**Homo sapiens COG2, Conserved oligomeric Golgi complex subunit 2 (entries 1 to 257 of 514)**

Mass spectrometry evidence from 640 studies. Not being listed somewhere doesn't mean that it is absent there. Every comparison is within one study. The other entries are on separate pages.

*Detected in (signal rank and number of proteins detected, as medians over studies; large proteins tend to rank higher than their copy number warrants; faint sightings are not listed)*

- LPS141 cells | rank 380 of 6600 (1 study)
- NCI-H2030 cells | rank 460 of 6200 (1 study)
- urothelial cells (Homo sapiens with BK polyomavirus) | rank 510 of 7500 (1 study)
- urothelial cells | rank 520 of 7500 (1 study)
- RC-K8 cells | rank 820 of 7800 (1 study)
- testis | rank 760 of 5700 (1 study)
- HFFF2 cells (Homo sapiens with Human betaherpesvirus 5) | rank 890 of 6800 (1 study)
- bronchoalveolar lavage fluid | rank 780 of 4600 (1 study)
- OCI-Ly1 cells | rank 1100 of 7900 (1 study)
- SK-MEL-147 cells | rank 1100 of 8000 (1 study)
- renal proximal tubular epithelial cells | rank 1100 of 7500 (1 study)
- TIG-3 cells | rank 1100 of 6700 (1 study)
- cultured breast cell line | rank 1100 of 6900 (1 study)
- renal proximal tubular epithelial cells (Homo sapiens with BK polyomavirus) | rank 1200 of 7500 (1 study)
- NCI-H1568 cells | rank 1100 of 7200 (1 study)
- prostate tumor orthograft (Homo sapiens with Mus musculus) | rank 740 of 3000 (1 study)
- THP-1 macrophages (Homo sapiens with Vaccinia virus) | rank 1200 of 7200 (1 study)
- HaCaT cells (Homo sapiens with Human alphaherpesvirus 1) | rank 1100 of 5800 (1 study)
- melanoma | rank 1300 of 7400 (2 studies, 280 to 2400)
- HFFF-TERT fibroblasts (Homo sapiens with Human betaherpesvirus 5) | rank 1300 of 7000 (2 studies, 1100 to 1500)
- nasal mucosa | rank 1000 of 4000 (1 study)
- fibroblasts (Homo sapiens with human cytomegalovirus) | rank 1400 of 6600 (1 study)
- BLM cells | rank 1600 of 7700 (1 study)
- Huh7 cells (Homo sapiens with MERS coronavirus) | rank 1500 of 6900 (1 study)
- articular chondrocytes | rank 1500 of 7200 (1 study)
- NCI-H660 cells | rank 1800 of 9500 (1 study)
- fibroblasts (Homo sapiens with Murine respirovirus) | rank 1600 of 7300 (1 study)
- HFFF2 cells | rank 1500 of 6700 (1 study)
- BJ fibroblasts | rank 910 of 2500 (1 study)
- ovarian clear cell carcinoma cells | rank 1400 of 6100 (1 study)
- SK-MEL-2 cells | rank 1700 of 8000 (1 study)
- A-498 cells | rank 1600 of 7400 (1 study)
- prostate cancer organoids | rank 1600 of 7100 (1 study)
- TT cells | rank 1800 of 8100 (1 study)
- mammary epithelial and breast cancer cell lines | rank 1300 of 4300 (1 study)
- SU.86.86 cells | rank 1800 of 7900 (1 study)
- MCF7 and T47D cells | rank 1700 of 7400 (1 study)
- SW1463 cells | rank 1900 of 8600 (1 study)
- myotubes | rank 1400 of 4800 (1 study)
- colorectal cancer organoids | rank 1600 of 6300 (2 studies, 1500 to 1700)
- osteoblasts | rank 1800 of 7100 (1 study)
- D283 Med cells | rank 2200 of 9600 (1 study)
- LNCaP cells | rank 1700 of 6100 (6 studies, 960 to 2400)
- JJN-3 cells | rank 2100 of 8400 (1 study)
- HFFF-TERT fibroblasts | rank 1900 of 6900 (2 studies, 1600 to 2100)
- HFFF-TERT fibroblasts (Homo sapiens with Vaccinia virus) | rank 1900 of 6900 (2 studies, 1600 to 2100)
- umbilical vein endothelial cells | rank 1800 of 5900 (2 studies, 750 to 2800)
- Huh7 cells (Homo sapiens with SARS coronavirus) | rank 1900 of 6500 (1 study)
- iPSC-derived cardiomyocyte differentiation culture | rank 1600 of 4400 (1 study)
- KYSE-270 cells | rank 2100 of 8300 (1 study)
- COR-L24 cells | rank 2200 of 8500 (1 study)
- K029A cells | rank 2000 of 6600 (1 study)
- HPAC cells | rank 1900 of 6100 (1 study)
- AsPC-1 cells | rank 2000 of 6700 (1 study)
- placenta barrier model | rank 2000 of 7000 (1 study)
- BT-474 cells | rank 1900 of 6100 (3 studies, 1000 to 2900)
- lentoid bodies | rank 2300 of 8700 (1 study)
- BT-20 cells | rank 2200 of 8100 (1 study)
- NCI-H1975 cells | rank 2200 of 7900 (1 study)
- astrocytes | rank 1700 of 4800 (2 studies, 580 to 2800)
- IMR-32 cells | rank 1400 of 3200 (1 study)
- pancreatic tumor | rank 2300 of 8200 (2 studies, 2100 to 2500)
- kidney tubular epithelial cells | rank 2400 of 9200 (1 study)
- synovial membrane | rank 2100 of 7000 (1 study)
- intestinal epithelial cell monolayers | rank 1900 of 5500 (1 study)
- giant cell tumor of bone cells | rank 2100 of 7000 (1 study)
- colon goblet cells | rank 2100 of 6800 (1 study)
- HaCaT cells | rank 2400 of 8400 (3 studies, 1200 to 3300)
- HT-29 cells | rank 2300 of 8300 (4 studies, 1100 to 3200)
- LS1034 cells | rank 2300 of 7900 (1 study)
- Ishikawa cells | rank 2100 of 6800 (1 study)
- MDA-MB-468 cells | rank 2000 of 5600 (5 studies, 1600 to 2900)
- iPSC-derived neuronal cells | rank 2300 of 7600 (1 study)
- HT-1080 cells | rank 2400 of 8200 (3 studies, 2000 to 4300)
- QBI-293 cells | rank 2200 of 7000 (1 study)
- pancreas | rank 2100 of 6200 (3 studies, 1900 to 2800)
- NCI-H929 cells | rank 2500 of 8500 (1 study)
- induced hepatocytes | rank 2000 of 5900 (1 study)
- 1BR3-hTERT cells | rank 2300 of 7400 (1 study)
- LS180 cells | rank 2800 of 11000 (1 study)
- SK-MEL-28 cells | rank 2800 of 11000 (1 study)
- fibroblasts | rank 2300 of 7000 (2 studies, 1500 to 3000)
- NB1 cells | rank 2500 of 8300 (2 studies, 1500 to 3500)
- NALM-6 cells | rank 2500 of 8100 (1 study)
- mammary xenograft tumor (Homo sapiens with Mus musculus) | rank 2500 of 8100 (1 study)
- SNU-C5 cells (Homo sapiens with Escherichia coli) | rank 2600 of 9100 (1 study)
- SK-BR-3 cells | rank 2100 of 5700 (2 studies, 1500 to 2600)
- MDA-MB-231-LM2 cells | rank 2100 of 5600 (1 study)
- pleura | rank 2100 of 5500 (1 study)
- lung microvascular endothelial cells | rank 1900 of 4600 (1 study)
- LM2 cells | rank 2400 of 7400 (1 study)
- luminal progenitor cells | rank 2100 of 5800 (1 study)
- organotypic epidermis | rank 2300 of 6700 (1 study)
- breast tumor | rank 2100 of 5700 (2 studies)
- HepAD38 cells | rank 1900 of 4400 (1 study)
- Merkel cell carcinoma xenograft tumor (Homo sapiens with Mus musculus) | rank 2900 of 11000 (1 study)
- intestinal organoid monolayers (Homo sapiens with microbial community) | rank 2300 of 6300 (1 study)
- iPSC-derived dopaminergic neurons | rank 2700 of 8800 (1 study)
- colon organoids | rank 2100 of 5400 (2 studies, 1300 to 2900)
- blood platelets | rank 1700 of 3700 (2 studies, 1600 to 1900)
- foreskin fibroblasts | rank 2700 of 9000 (1 study)
- lung | rank 2700 of 8800 (3 studies, 2600 to 4000)
- BT-549 cells | rank 2500 of 7200 (2 studies, 2400 to 2600)
- MCF-7 cells | rank 2300 of 6400 (21 studies, middle half 1900 to 3100)
- Huh7 cells (Homo sapiens with Severe acute respiratory syndrome coronavirus 2) | rank 2500 of 7600 (1 study)
- iPSC-derived neural cells | rank 2700 of 8300 (1 study)
- EBC-1 cells | rank 2500 of 7100 (1 study)
- SEM cells | rank 2700 of 8100 (1 study)
- Flp-In T-REx 293 cells | rank 2700 of 8300 (1 study)
- bone marrow mesenchymal stem cells | rank 2200 of 5500 (2 studies, 1800 to 2600)
- SNU-C5 cells | rank 2600 of 8000 (1 study)
- patient-derived tumoroids | rank 2400 of 6600 (1 study)
- MEL202 R625G-DEG cells | rank 2600 of 7900 (1 study)
- granulosa cells | rank 2100 of 5200 (2 studies, 1800 to 2500)
- LNCaP AI cells | rank 2400 of 6700 (1 study)
- Ramos cells | rank 2200 of 5500 (4 studies, 640 to 2900)
- VCaP cells | rank 2400 of 6300 (2 studies, 2100 to 2600)
- HBEC3-KT cells | rank 2000 of 4600 (1 study)
- SUM159PT cells | rank 2300 of 6000 (4 studies, 1900 to 3700)
- pancreatic neuroendocrine neoplasm | rank 2500 of 7000 (1 study)
- HepG2 cells | rank 2400 of 6400 (18 studies, middle half 2100 to 3200)
- RKO cells | rank 2600 of 7000 (5 studies, 1900 to 4500)
- mesenchymal stem cells | rank 2500 of 6900 (2 studies, 2100 to 3000)
- cholangiocytes | rank 2700 of 7500 (1 study)
- SW1990 cells | rank 2600 of 7000 (1 study)
- LGG275 astrocytoma cells | rank 2200 of 5300 (1 study)
- GP2d cells | rank 2400 of 6200 (1 study)
- epithelium overlying fibroblastic foci | rank 1600 of 2500 (1 study)
- iPSC-derived retinal pigment epithelium | rank 2700 of 7600 (1 study)
- pancreatic islets | rank 2100 of 4700 (3 studies, 1800 to 3200)
- retinal pigment epithelium | rank 2600 of 7100 (1 study)
- OVCAR-8 cells | rank 2500 of 6300 (2 studies, 1000 to 3900)
- MKL-1 cells (Homo sapiens with Merkel cell polyomavirus) | rank 2000 of 3900 (1 study)
- DLD-1 cells | rank 2500 of 6600 (5 studies, 1700 to 4000)
- HMy2.C1R cells | rank 2800 of 7700 (1 study)
- T47D cells | rank 2400 of 5700 (4 studies, 1400 to 2700)
- MRC-5 cells (Homo sapiens with Simian adenovirus Y25 with Severe acute respiratory syndrome coronavirus 2) | rank 2400 of 5900 (1 study)
- U-87 MG cells | rank 2800 of 7900 (2 studies, 2300 to 3300)
- HL-60 cells | rank 2400 of 5500 (4 studies, 1900 to 2600)
- CHME3 cells | rank 2000 of 3800 (1 study)
- bronchial epithelial cells (Homo sapiens with Severe acute respiratory syndrome coronavirus 2) | rank 2300 of 5400 (1 study)
- JeKo-1 cells | rank 2400 of 5500 (1 study)
- bronchial epithelial cells (Homo sapiens with Severe acute respiratory syndrome-related coronavirus) | rank 2400 of 5400 (1 study)
- mesangial cells | rank 2700 of 6800 (1 study)
- Huh7 cells | rank 2800 of 7500 (8 studies, middle half 2600 to 4100)
- A431 cells | rank 2900 of 8000 (2 studies, 1300 to 4500)
- iPSC-derived astrocytes (Homo sapiens with JC polyomavirus) | rank 2800 of 7600 (1 study)
- MRC-5 cells | rank 2500 of 5900 (1 study)
- PC-3 cells | rank 2600 of 6400 (9 studies, middle half 2300 to 2700)
- osteosarcoma cells | rank 2700 of 7100 (1 study)
- lymphoma cell lines | rank 3100 of 9100 (1 study)
- BxPC-3 cells | rank 1900 of 3400 (2 studies)
- HFFF-TERT fibroblasts (Homo sapiens with human cytomegalovirus) | rank 2500 of 5800 (1 study)
- bronchial epithelial cells | rank 2400 of 5500 (1 study)
- KM12L4a cells | rank 2500 of 5600 (1 study)
- trophoblast stem cells | rank 2400 of 5200 (2 studies, 1300 to 3500)
- KMS-34 cells | rank 2300 of 4700 (1 study)
- 1321N1 cells | rank 3500 of 11000 (1 study)
- A549 cells (Homo sapiens with Influenza A virus) | rank 3100 of 8800 (2 studies, 2000 to 4300)
- MCF10A cells | rank 2800 of 7200 (5 studies, 2000 to 4200)
- bone marrow mesenchymal stromal cells | rank 2600 of 5800 (1 study)
- WM239A cells | rank 2800 of 7200 (1 study)
- fibroblasts (Homo sapiens with Human betaherpesvirus 5) | rank 2800 of 6900 (1 study)
- 293T cells (Homo sapiens with Severe acute respiratory syndrome coronavirus 2) | rank 2900 of 7600 (1 study)
- ABC-1 cells | rank 1900 of 3300 (1 study)
- pancreatic duct-like organoids | rank 2400 of 5200 (2 studies, 2100 to 2700)
- brain microvascular endothelial cells | rank 2500 of 5300 (3 studies, 1700 to 5300)
- 293T cells | rank 3000 of 7600 (1 study)
- enteroids | rank 2700 of 6300 (1 study)
- glioblastoma cells | rank 3200 of 8700 (2 studies, 1800 to 4600)
- skin | rank 2500 of 5300 (2 studies, 1800 to 3300)
- DAOY cells | rank 2900 of 7000 (1 study)
- transplanted colon organoids | rank 2400 of 4700 (1 study)
- Caco-2 cells | rank 2800 of 6800 (3 studies, 2800 to 4100)
- kidney tubulointerstitium | rank 2800 of 6800 (1 study)
- prefrontal cortex | rank 3200 of 8500 (1 study)
- craniopharyngioma | rank 2500 of 5300 (1 study)
- cervical squamous cell carcinoma cells | rank 2800 of 6300 (1 study)
- KM12 cells | rank 2600 of 5500 (2 studies, 2200 to 2900)
- HCT116 cells | rank 2800 of 6300 (21 studies, middle half 2400 to 3300)
- A549-ACE2 cells (Homo sapiens with Severe acute respiratory syndrome coronavirus 2) | rank 2600 of 5700 (2 studies, 2100 to 3200)
- Calu-3 cells (Homo sapiens with Severe acute respiratory syndrome coronavirus 2) | rank 3000 of 7400 (3 studies, 2300 to 3400)
- skin-derived mast cells | rank 2200 of 4100 (1 study)
- Caco-2 cells (Homo sapiens with Severe acute respiratory syndrome coronavirus 2) | rank 2500 of 5100 (4 studies, 2200 to 3000)
- pancreatic cancer cells | rank 2700 of 5900 (2 studies, 1800 to 3600)
- Ewing sarcoma xenograft tumors (Homo sapiens with Mus musculus) | rank 2600 of 5600 (1 study)
- skeletal muscle fibers | rank 2000 of 3200 (1 study)
- TEX cells | rank 2900 of 6800 (1 study)
- colorectal tumor | rank 3200 of 8000 (2 studies, 2900 to 3500)
- 143B cells | rank 2400 of 4500 (1 study)
- RERF-LC-KJ cells | rank 2000 of 3300 (1 study)
- iPSC-derived myoblasts | rank 2700 of 5700 (1 study)
- platelets | rank 2100 of 3500 (3 studies, 2000 to 2200)
- MDA-MB-231 cells | rank 2800 of 6000 (16 studies, middle half 2100 to 3400)
- A549-ACE2 cells | rank 2700 of 5700 (2 studies, 2100 to 3300)
- ML-2 cells | rank 2700 of 5800 (1 study)
- naive pluripotent stem cells | rank 2300 of 4300 (1 study)
- blood outgrowth endothelial cells | rank 3300 of 8300 (1 study)
- H1299 cells | rank 3100 of 7500 (2 studies, 2200 to 4000)
- colon mucosa | rank 2400 of 4600 (2 studies, 2000 to 2900)
- liver endothelial cells | rank 3300 of 8400 (1 study)
- GAMG cells | rank 3000 of 7000 (2 studies, 3000 to 3100)
- kidney cortex | rank 2900 of 6200 (1 study)
- T24 cells | rank 3200 of 7700 (2 studies, 2500 to 3900)
- A549 cells (Homo sapiens with Simian adenovirus Y25 with Severe acute respiratory syndrome coronavirus 2) | rank 2900 of 6400 (1 study)
- urothelial tumoroids | rank 2300 of 3800 (1 study)
- Calu-3 cells | rank 3200 of 7400 (2 studies, 3100 to 3300)
- head and neck squamous cell carcinoma tumor | rank 3500 of 9200 (1 study)
- neural progenitor cells | rank 3200 of 7500 (2 studies)
- sperm | rank 2600 of 5000 (4 studies, 1600 to 3000)
- pericytes (Homo sapiens with Human immunodeficiency virus 1 with Severe acute respiratory syndrome coronavirus 2) | rank 3000 of 6500 (1 study)
- HFF-1 cells | rank 3100 of 7200 (2 studies, 2800 to 3500)
- iPSC-derived macrophages | rank 3100 of 7200 (2 studies, 2900 to 3400)
- aortic endothelial cells | rank 3400 of 8600 (1 study)
- skin organoid epidermis | rank 3100 of 7100 (1 study)
- limbal epithelial stem cells | rank 2400 of 4100 (1 study)
- ARPE-19 cells | rank 3000 of 6600 (2 studies, 2700 to 3300)
- iPSC-derived endothelial cells | rank 3000 of 6700 (1 study)
- PSN1 cells | rank 3500 of 8900 (1 study)
- pericytes (Homo sapiens with Severe acute respiratory syndrome coronavirus 2) | rank 3000 of 6500 (1 study)
- kidney endothelial cells | rank 3400 of 8500 (1 study)
- SH-SY5Y cells | rank 3300 of 8000 (10 studies, middle half 2900 to 4300)
- HFF-1 cells (Homo sapiens with Human betaherpesvirus 5) | rank 2700 of 5100 (1 study)
- low-grade serous ovarian cancer cells | rank 2200 of 3400 (1 study)
- Capan-2 cells | rank 2600 of 4900 (1 study)
- pericytes | rank 3000 of 6500 (1 study)
- cardiac endothelial cells | rank 3500 of 8400 (1 study)
- MCF7-TR cells | rank 2100 of 3100 (1 study)
- NB4 cells | rank 2900 of 6000 (1 study)
- HPAF-II cells | rank 2700 of 4900 (1 study)
- KM12SM cells | rank 3100 of 6700 (1 study)
- A673 cells | rank 3000 of 6300 (1 study)
- stem cell-derived cerebral organoids | rank 2900 of 5600 (1 study)
- LS174T cells | rank 3000 of 6000 (1 study)
- brain endothelial cells | rank 3500 of 8500 (1 study)
- 22Rv1 cells | rank 2900 of 5600 (6 studies, 1900 to 3600)
- PLB-985 cells | rank 3000 of 5900 (1 study)
- lung tumor | rank 3200 of 6600 (3 studies, 2200 to 4600)
- exocrine pancreas parenchyma | rank 3000 of 5900 (1 study)
- pancreatic tumor epithelium | rank 2200 of 3200 (1 study)
- keratinocytes | rank 2500 of 4200 (4 studies, 2200 to 3000)
- cortical organoids | rank 2900 of 5400 (2 studies, 2200 to 3500)
- PL-21 cells | rank 3000 of 5700 (1 study)
- adrenal gland | rank 3100 of 6300 (3 studies, 1900 to 3700)
- PNT1A cells | rank 2900 of 5300 (1 study)
- SaOS-2 cells | rank 3300 of 7000 (1 study)
- KM12C cells | rank 3200 of 6800 (1 study)
- tumor | rank 3100 of 6200 (1 study)
- KBM-7 cells | rank 3400 of 7500 (1 study)
- lung endothelial cells | rank 3600 of 8500 (1 study)
- liver | rank 3000 of 6000 (7 studies, 1800 to 3500)
- dermal microvascular endothelial cells | rank 3200 of 6700 (2 studies, 2300 to 4100)
- cancer cell lines | rank 3300 of 6900 (2 studies, 3200 to 3400)
- thyroid gland | rank 2500 of 4000 (1 study)
- SCaBER cells | rank 2900 of 5400 (1 study)
- embryonic stem cells | rank 3400 of 7200 (5 studies, 2800 to 4200)
- astrocytes (Homo sapiens with Human immunodeficiency virus 1 with Severe acute respiratory syndrome coronavirus 2) | rank 3000 of 5600 (1 study)